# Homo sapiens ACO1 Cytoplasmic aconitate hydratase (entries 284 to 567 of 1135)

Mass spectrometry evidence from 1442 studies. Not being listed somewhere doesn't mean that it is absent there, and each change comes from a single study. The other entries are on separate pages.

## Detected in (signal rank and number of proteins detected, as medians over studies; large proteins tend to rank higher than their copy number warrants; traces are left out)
- thyroid gland | no. 780 of 4000 (3 studies, 370 to 1000)
- Ishikawa cells | no. 900 of 5400 (2 studies, 440 to 1400)
- brain endothelial cells | no. 1100 of 8500 (1 study)
- kidney endothelial cells | no. 1100 of 8500 (1 study)
- urothelial cells (Homo sapiens with BK polyomavirus) | no. 1100 of 7500 (1 study)
- prostate cancer organoids | no. 1000 of 7100 (1 study)
- SW1463 cells | no. 1200 of 8600 (1 study)
- skin fibroblasts | no. 800 of 4100 (9 studies, middle half 700 to 1700)
- pancreatic tumor stroma | no. 550 of 1900 (1 study)
- right atrial appendage | no. 790 of 3900 (1 study)
- skull bone marrow | no. 830 of 4300 (1 study)
- bone marrow mesenchymal stem cells | no. 800 of 4000 (3 studies, 680 to 1000)
- patient-derived tumoroids | no. 1000 of 6600 (1 study)
- HPNE cells | no. 890 of 4900 (1 study)
- pancreatic cancer cells | no. 1000 of 6300 (3 studies, 330 to 2600)
- umbilical artery | no. 280 of 500 (1 study)
- NT2-D1 cells | no. 880 of 4800 (1 study)
- CD34+ hematopoietic stem/progenitor cells | no. 1100 of 7000 (1 study)
- tear fluid | no. 660 of 2700 (6 studies, 350 to 850)
- anterior lens capsule | no. 940 of 5500 (1 study)
- urothelial cells | no. 1100 of 7500 (1 study)
- 2102Ep cells | no. 720 of 3200 (1 study)
- skeletal muscle | no. 590 of 2100 (16 studies, middle half 480 to 860)
- anus | no. 650 of 2600 (1 study)
- NCI-H838 cells | no. 720 of 3100 (1 study)
- HAP1 cells | no. 1100 of 7000 (12 studies, middle half 850 to 1800)
- colorectal cancer organoids | no. 1000 of 6200 (3 studies, 880 to 1300)
- HT-29 cells | no. 1100 of 7500 (5 studies, 580 to 1300)
- HCT116 cells | no. 950 of 5300 (33 studies, middle half 870 to 1200)
- MCF7 and T47D cells | no. 1100 of 7400 (1 study)
- pancreatic tumor epithelium | no. 740 of 3200 (1 study)
- SCC13 cells | no. 870 of 4400 (1 study)
- HCC827 cells | no. 890 of 4500 (2 studies, 320 to 1500)
- glioblastoma cells | no. 1100 of 6400 (5 studies, 810 to 2400)
- EA.hy926 cells | no. 1200 of 7900 (2 studies, 1000 to 1400)
- MDA-MB-468 cells | no. 1000 of 5600 (5 studies, 620 to 1200)
- cerebral organoids | no. 1000 of 6100 (7 studies, 240 to 1400)
- N/TERT keratinocytes | no. 920 of 4700 (1 study)
- JJN-3 cells | no. 1200 of 8400 (1 study)
- DAOY cells | no. 1000 of 5900 (2 studies, 990 to 1100)
- endothelial colony forming cells | no. 1200 of 8300 (1 study)
- pheochromocytoma cells | no. 810 of 3600 (1 study)
- thyroid | no. 590 of 1900 (3 studies, 420 to 750)
- lens | no. 400 of 880 (2 studies, 360 to 430)
- dermis | no. 670 of 2500 (2 studies, 490 to 860)
- bone marrow stromal stem cells | no. 820 of 3700 (1 study)
- Patu-T cells | no. 710 of 2800 (1 study)
- SK-N-SH cells (Homo sapiens with Severe acute respiratory syndrome coronavirus 2) | no. 920 of 4600 (1 study)
- lung | no. 790 of 3400 (9 studies, middle half 700 to 970)
- pancreatic duct-like organoids | no. 980 of 5200 (2 studies, 620 to 1300)
- H1299 cells | no. 1200 of 7300 (3 studies, 390 to 1800)
- terminal ileum | no. 530 of 1500 (1 study)
- JeKo-1 cells | no. 1000 of 5500 (1 study)
- Hs 578T cells | no. 1000 of 5600 (2 studies, 640 to 1400)
- telencephalic organoids | no. 1100 of 5900 (1 study)
- MKL-1 cells (Homo sapiens with Merkel cell polyomavirus) | no. 860 of 3900 (1 study)
- OCI-Ly1 cells | no. 1200 of 7900 (1 study)
- KG-1a cells | no. 1100 of 6000 (1 study)
- placenta | no. 550 of 1600 (3 studies, 490 to 820)
- low-grade serous ovarian carcinoma cell lines | no. 1000 of 5500 (1 study)
- oral squamous cell carcinoma | no. 940 of 4600 (1 study)
- dermal fibroblasts | no. 1100 of 5700 (9 studies, middle half 1000 to 1300)
- COR-L24 cells | no. 1300 of 8500 (1 study)
- dermal microvascular endothelial cells | no. 1100 of 6700 (2 studies, 780 to 1500)
- aortic valve | no. 870 of 3800 (1 study)
- A431/CCKBR cells | no. 830 of 3500 (1 study)
- frontal cortex | no. 850 of 3700 (5 studies, 460 to 1300)
- KM12SM cells | no. 1200 of 6700 (1 study)
- carotid atherosclerotic plaque | no. 780 of 3000 (2 studies, 350 to 1200)
- U937 cells | no. 1000 of 5400 (6 studies, 290 to 1500)
- embryoid bodies | no. 1200 of 7200 (1 study)
- Jurkat cells | no. 1100 of 6200 (17 studies, middle half 1100 to 1200)
- vestibular schwannoma | no. 330 of 530 (1 study)
- RMG-1 cells | no. 720 of 2500 (1 study)
- peripheral blood leukocytes | no. 920 of 4100 (1 study)
- A549 cells (Homo sapiens with Human adenovirus C serotype 5) | no. 1100 of 5600 (1 study)
- decidua | no. 630 of 1900 (1 study)
- white matter | no. 810 of 3100 (4 studies, 600 to 940)
- liver metastasis | no. 1200 of 7000 (1 study)
- SaOS-2 cells | no. 1100 of 5400 (2 studies, 820 to 1300)
- paraganglioma | no. 860 of 3500 (1 study)
- fibroblastic foci | no. 660 of 2000 (2 studies, 460 to 860)
- femoral artery | no. 890 of 3600 (1 study)
- SK-HEP-1 cells | no. 890 of 3600 (1 study)
- spleen | no. 840 of 3200 (1 study)
- iPSC-derived cardioids | no. 1000 of 4600 (1 study)
- LX-2 cells | no. 1300 of 7300 (2 studies, 590 to 1900)
- sperm | no. 860 of 3300 (8 studies, middle half 670 to 1200)
- hESC-derived organoids | no. 1300 of 7200 (1 study)
- BLM cells | no. 1300 of 7700 (1 study)
- HMy2.C1R cells | no. 1300 of 7700 (1 study)
- MEG-01 cells | no. 1300 of 7300 (2 studies, 870 to 1700)
- iPS cells | no. 880 of 3400 (5 studies, 510 to 2300)
- UPMM2 cells | no. 830 of 3000 (1 study)
- T-ALL cells | no. 1000 of 4800 (2 studies, 810 to 1300)
- AC16 cells | no. 1200 of 6500 (2 studies, 1100 to 1300)
- U251 cells | no. 1100 of 5400 (3 studies, 860 to 1700)
- THP-1 macrophages (Homo sapiens with Vaccinia virus) | no. 1300 of 7200 (1 study)
- MDA-MB-436 cells | no. 620 of 1600 (1 study)
- aortic smooth muscle cells | no. 1100 of 5300 (1 study)
- internal thoracic artery endothelial cells | no. 840 of 3000 (1 study)
- double-positive cells | no. 1200 of 5800 (1 study)
- PL-21 cells | no. 1200 of 5700 (1 study)
- Merkel cell carcinoma xenograft tumor (Homo sapiens with Mus musculus) | no. 1600 of 11000 (1 study)
- iPSC-derived macrophages | no. 1000 of 4500 (4 studies, 660 to 1900)
- ERα-CALUX cells | no. 1100 of 4700 (1 study)
- cytotrophoblast progenitor cells | no. 840 of 2900 (1 study)
- pluripotent stem cells | no. 1200 of 5600 (1 study)
- tear fluid and conjunctival cells | no. 510 of 1100 (1 study)
- CD4+CCR6+ T cells | no. 1100 of 5000 (1 study)
- UT-7 cells | no. 1200 of 5900 (1 study)
- macrophages | no. 940 of 3600 (2 studies, 850 to 1000)
- skull | no. 1000 of 4200 (2 studies, 590 to 1400)
- H460 cells | no. 1300 of 6500 (1 study)
- SW1710 cells | no. 790 of 2500 (1 study)
- monocyte-derived macrophages | no. 980 of 3900 (10 studies, middle half 540 to 1400)
- LNCaP cells | no. 1100 of 5000 (8 studies, middle half 1000 to 1400)
- SKOV3-IP1 cells | no. 1300 of 6300 (1 study)
- Huh7 cells (Homo sapiens with SARS coronavirus) | no. 1300 of 6500 (1 study)
- thrombus | no. 550 of 1200 (1 study)
- gastric tumor tissue | no. 610 of 1500 (1 study)
- 3D intestinal model (Homo sapiens with Entamoeba histolytica) | no. 560 of 1200 (1 study)
- bronchial epithelial cells (Homo sapiens with Severe acute respiratory syndrome-related coronavirus) | no. 1200 of 5400 (1 study)
- kidney organoids | no. 990 of 3800 (2 studies, 980 to 990)
- HFF-1 cells (Homo sapiens with Monkeypox virus) | no. 880 of 3000 (1 study)
- A549-ACE2 cells (Homo sapiens with Severe acute respiratory syndrome-related coronavirus) | no. 1200 of 5700 (1 study)
- intestine | no. 780 of 2400 (2 studies, 450 to 1100)
- brain | no. 1100 of 4500 (4 studies, 680 to 1400)
- gastric cancer cell lines | no. 1400 of 7500 (1 study)
- hepatic stellate cells | no. 1300 of 6400 (1 study)
- ovary | no. 970 of 3600 (2 studies, 700 to 1200)
- LN-229 cells | no. 870 of 2900 (1 study)
- NCI-H660 cells | no. 1600 of 9500 (1 study)
- PL45 cells | no. 810 of 2500 (1 study)
- NP/inner annulus fibrosus | no. 510 of 990 (1 study)
- sural nerve | no. 490 of 920 (1 study)
- brain organoids (Homo sapiens with Oropouche virus) | no. 1200 of 5200 (1 study)
- esophagus | no. 950 of 3400 (5 studies, 290 to 1800)
- duodenum | no. 600 of 1300 (2 studies, 580 to 610)
- seminal vesicle | no. 700 of 1800 (1 study)
- hippocampal graft (Homo sapiens with Mus musculus) | no. 1400 of 7600 (1 study)
- ocular surface | no. 660 of 1600 (1 study)
- MEL202 R625G-DEG cells | no. 1500 of 7900 (1 study)
- lymph node | no. 740 of 2000 (1 study)
- olfactory bulb | no. 910 of 3000 (2 studies, 480 to 1300)
- keratinocytes | no. 1000 of 4000 (5 studies, 550 to 2000)
- peripheral blood mononuclear cells | no. 1300 of 6100 (4 studies, 560 to 2100)
- HBEC3-KT cells | no. 1100 of 4600 (1 study)
- Huh7 cells (Homo sapiens with MERS coronavirus) | no. 1400 of 6900 (1 study)
- iPSC-derived cardiac cells | no. 1400 of 6800 (1 study)
- colon cancer cells | no. 1300 of 6100 (1 study)
- endometrial stromal cells | no. 600 of 1300 (1 study)
- epithelial cells | no. 900 of 2900 (1 study)
- coronary artery endothelial cells | no. 1000 of 3900 (4 studies, 620 to 1600)
- UPMM3 cells | no. 950 of 3200 (1 study)
- neural stem cell spheroids | no. 860 of 2600 (1 study)
- induced pluripotent stem cells | no. 1400 of 7300 (18 studies, middle half 1100 to 1800)
- bronchoalveolar lavage fluid | no. 750 of 2000 (3 studies, 510 to 780)
- BT-20 cells | no. 1300 of 6000 (2 studies, 1200 to 1400)
- gastric tumor stroma | no. 660 of 1500 (1 study)
- NCI-H1975 cells | no. 1300 of 5500 (2 studies, 430 to 2100)
- iPSC-derived midbrain dopaminergic neurons | no. 1400 of 6800 (2 studies, 940 to 1800)
- microglia | no. 1400 of 7200 (1 study)
- NB4 cells | no. 1200 of 4900 (2 studies, 1100 to 1300)
- HepG2 cells | no. 1300 of 6000 (20 studies, middle half 1100 to 1800)
- soleus muscle | no. 1200 of 4700 (2 studies, 520 to 1800)
- lymphoma cell lines | no. 1600 of 9100 (1 study)
- muscle-tendon tissue | no. 940 of 3000 (1 study)
- breast tumor | no. 960 of 3100 (8 studies, middle half 690 to 1400)
- ES-2 cells | no. 1200 of 4800 (1 study)
- GAMG cells | no. 1400 of 7000 (2 studies, 1400 to 1500)
- A375 cells | no. 1300 of 5900 (14 studies, middle half 1100 to 1500)
- pancreatic ductal adenocarcinoma xenograft (Homo sapiens with Mus musculus) | no. 920 of 2800 (1 study)
- proximal colon | no. 680 of 1600 (1 study)
- transplanted colon organoids | no. 1200 of 4700 (1 study)
- embryonic stem cells | no. 1500 of 7100 (6 studies, 780 to 2200)
- PeTa cells | no. 1100 of 3700 (1 study)
- tonsil | no. 1100 of 3600 (2 studies, 780 to 1300)
- UPMD2 cells | no. 990 of 3200 (1 study)
- reticulocytes | no. 600 of 1200 (1 study)
- Calu-3 cells | no. 1500 of 7400 (2 studies)
- D283 Med cells | no. 1700 of 9600 (1 study)
- umbilical vein endothelial cells | no. 1100 of 4100 (6 studies, 840 to 1300)
- SK-MEL-2 cells | no. 1400 of 6600 (1 study)
- red blood cells | no. 490 of 760 (1 study)
- MCF-7 cells | no. 1200 of 4600 (30 studies, middle half 1000 to 2200)
- lung alveoli | no. 730 of 1700 (1 study)
- Huh7 cells | no. 1500 of 7300 (10 studies, middle half 1200 to 1700)
- amnion | no. 820 of 2100 (1 study)
- bronchial epithelial cells (Homo sapiens with Severe acute respiratory syndrome coronavirus 2) | no. 1300 of 5400 (1 study)
- placental villi (Homo sapiens with Zika virus) | no. 1000 of 3200 (1 study)
- T47D cells | no. 1200 of 4300 (8 studies, middle half 730 to 2000)
- MCF7-TR cells | no. 1000 of 3100 (1 study)
- A549-ACE2 cells (Homo sapiens with Severe acute respiratory syndrome coronavirus 2) | no. 1400 of 5700 (3 studies, 410 to 1600)
- NT2 cells | no. 1400 of 6100 (2 studies, 1000 to 1800)
- LS174T cells | no. 1200 of 4700 (2 studies, 970 to 1500)
- ME-1 cells | no. 1400 of 5800 (1 study)
- Kasumi-1 cells | no. 1200 of 4500 (3 studies, 1100 to 1400)
- distal colon | no. 720 of 1600 (1 study)
- gingival crevicular fluid (Homo sapiens with microbial community) | no. 900 of 2500 (1 study)
- iPSC-derived midbrain progenitor cells | no. 1500 of 6700 (1 study)
- Huh7 cells (Homo sapiens with Severe acute respiratory syndrome coronavirus 2) | no. 1400 of 5900 (2 studies, 1000 to 1800)
- teratoma | no. 1100 of 3400 (1 study)
- NCI-H292 cells | no. 820 of 2000 (1 study)
- menstrual blood-derived mesenchymal stem cells | no. 660 of 1300 (1 study)
- bronchial epithelial cells | no. 1200 of 4600 (2 studies, 1100 to 1400)
- HPAF-II cells | no. 1300 of 4900 (1 study)
- cardiac organoids | no. 1300 of 5200 (2 studies, 1200 to 1400)
- cultured cancer cells | no. 1700 of 8300 (1 study)
- 786-O cells | no. 750 of 1600 (1 study)
- 92-1 cells | no. 1000 of 2900 (1 study)
- SCaBER cells | no. 1400 of 5400 (1 study)
- 3D intestinal model | no. 610 of 1100 (1 study)
- glioma stem cells | no. 1600 of 7000 (3 studies, 1200 to 2000)
- A549-ACE2 cells | no. 1400 of 5700 (3 studies, 450 to 1500)
- iPSC-derived dopaminergic neurons | no. 1800 of 8800 (1 study)
- SW480 cells | no. 1500 of 6700 (8 studies, middle half 1300 to 2000)
- mural thrombus | no. 780 of 1700 (1 study)
- MM6 cells | no. 1400 of 5900 (1 study)
- vertebra | no. 1400 of 5700 (1 study)
- neurons | no. 1400 of 5800 (1 study)
- CA1 region of hippocampus | no. 1400 of 5300 (1 study)
- dorsolateral prefrontal cortex | no. 1000 of 2800 (1 study)
- perirhinal cortex | no. 1300 of 4900 (1 study)
- HMEC-1 cells | no. 1100 of 3300 (1 study)
- craniopharyngioma | no. 1100 of 3600 (1 study)
- OPM-2 cells | no. 1700 of 8100 (1 study)
- pelvis | no. 1400 of 5400 (1 study)
- glioblastoma stem cells | no. 1100 of 3400 (1 study)
- ascending colon | no. 920 of 2300 (1 study)
- peripheral blood leukemia cells | no. 1500 of 5600 (3 studies, 1400 to 1700)
- A1847 cells | no. 1300 of 4400 (1 study)
- endometrial organoids | no. 630 of 1100 (1 study)
- HFF-1 cells (Homo sapiens with Human betaherpesvirus 5) | no. 1400 of 5100 (1 study)
- semen | no. 690 of 1300 (2 studies, 460 to 920)
- K562 cells | no. 1500 of 6000 (22 studies, middle half 1200 to 1700)
- SW620 cells | no. 1400 of 5000 (6 studies, 1000 to 2600)
- SW48 cells | no. 1100 of 3400 (1 study)
- bone marrow leukemic blasts | no. 910 of 2200 (1 study)
- NCI-H1650 cells | no. 1100 of 3300 (1 study)
- Panc-1 cells | no. 1500 of 5900 (7 studies, 780 to 2000)
- MFM223 and MDA-MB-231 cells | no. 1600 of 6900 (1 study)
- SK-MEL-28 cells | no. 1600 of 7000 (2 studies, 1100 to 2100)
- iPSC-derived cardiomyocyte differentiation culture | no. 1300 of 4400 (1 study)
- MDA-MB-415 cells | no. 1300 of 4000 (1 study)
- PC-3 cells | no. 1500 of 5800 (10 studies, middle half 820 to 1800)
- MV4-11 cells | no. 1600 of 6300 (6 studies, 1300 to 2800)
- SK-BR-3 cells | no. 1500 of 5600 (1 study)
- Mono-Mac-6 cells | no. 1500 of 6000 (1 study)
- bone marrow mesenchymal progenitor cells | no. 1200 of 3500 (1 study)
- CD3+ T cells | no. 1100 of 3100 (1 study)
- tumor interstitial fluid | no. 940 of 2200 (1 study)
- SiHa cells | no. 750 of 1400 (1 study)
- meibomian gland carcinoma cells | no. 1200 of 3800 (1 study)
- mobilized peripheral blood CD34+ cells | no. 1800 of 8300 (1 study)
- SKM-1 cells | no. 1600 of 6000 (1 study)
- limbal epithelial stem cells | no. 1300 of 4100 (1 study)
- SNU-475 cells | no. 640 of 1000 (1 study)
- RD cells | no. 1800 of 7700 (2 studies, 1500 to 2100)
- HLE-B3 cells | no. 1400 of 4600 (1 study)
- sweat | no. 620 of 920 (2 studies, 610 to 620)
- urine | no. 960 of 2300 (4 studies, 700 to 1800)
- iPSC-derived astrocytes (Homo sapiens with JC polyomavirus) | no. 1800 of 7600 (1 study)
- RCC4 cells | no. 1600 of 6300 (1 study)
- induced hepatocytes | no. 1600 of 5900 (1 study)
- VCaP cells | no. 1600 of 6300 (2 studies, 950 to 2300)
- entorhinal cortex | no. 1400 of 4800 (1 study)
- bone marrow reticulocytes | no. 850 of 1700 (1 study)
- placental villi | no. 1200 of 3200 (1 study)
- OE19 cells | no. 1200 of 3200 (1 study)
- RS4;11 cells | no. 1600 of 5800 (1 study)
- hippocampus | no. 1400 of 4200 (3 studies, 660 to 1400)
- TIG-3 cells | no. 1700 of 6700 (1 study)
- H4 cells | no. 1500 of 5100 (1 study)
- HEK293T cells | no. 1500 of 5400 (43 studies, middle half 1200 to 1800)
- THP-1 macrophages | no. 1500 of 4900 (7 studies, 1000 to 2100)
- SET-2 cells | no. 1600 of 5900 (1 study)
- appendix | no. 940 of 2000 (1 study)
- chronic lymphocytic leukemia cells | no. 1300 of 3800 (3 studies, 1100 to 2500)
- MKN cells | no. 990 of 2200 (1 study)
- occipital cortex | no. 1300 of 3800 (1 study)
- AML cells | no. 1600 of 5800 (4 studies, 700 to 3100)
- naive T cells | no. 1600 of 5400 (1 study)
- blastocyst | no. 1600 of 5800 (1 study)